EfTuM, Elongation factor Tu, Drosophila melanogaster

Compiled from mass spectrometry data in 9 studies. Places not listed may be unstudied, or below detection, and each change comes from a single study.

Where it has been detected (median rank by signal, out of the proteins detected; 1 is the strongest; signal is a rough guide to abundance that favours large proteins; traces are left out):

whole body  no. 190 of 3100 (1 study)
testis  no. 300 of 5700 (1 study)
S2R+ cells  no. 280 of 4200 (1 study)
embryo  no. 340 of 1600 (1 study)
midgut  no. 440 of 2400 (1 study)
male accessory gland  no. 400 of 1500 (1 study)
S2 cells  no. 410 of 1400 (1 study)
S2 cells (Drosophila melanogaster with Cricket paralysis virus)  no. 420 of 1400 (1 study)
female reproductive tract  no. 540 of 1700 (1 study)

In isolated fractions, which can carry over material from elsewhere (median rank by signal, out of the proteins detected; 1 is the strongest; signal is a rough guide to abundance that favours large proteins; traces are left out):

L2-4 cells, soluble nuclear extract  no. 300 of 3800 (1 study)
S2 cells, lipid droplets  no. 360 of 4100 (1 study)
L2-4 cells, chromatin  no. 370 of 3400 (1 study)
L2-4 cells, membranes  no. 450 of 3900 (1 study)
L2-4 cells, final pellet  no. 460 of 3300 (1 study)
L2-4 cells, cytoplasm  no. 900 of 3300 (1 study)